== DDHD2 – DDHD domain containing 2, Macaca fascicularis ==

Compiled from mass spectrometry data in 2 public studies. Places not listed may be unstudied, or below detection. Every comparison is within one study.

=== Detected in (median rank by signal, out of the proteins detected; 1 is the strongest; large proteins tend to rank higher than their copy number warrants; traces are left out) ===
cerebral cortex; rank 2800 of 5300 (1 study)
spinal cord; rank 3300 of 5200 (1 study)

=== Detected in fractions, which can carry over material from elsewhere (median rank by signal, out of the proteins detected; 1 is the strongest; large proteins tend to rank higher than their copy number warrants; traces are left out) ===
cerebral cortex, synaptosomes; rank 1800 of 7900 (1 study)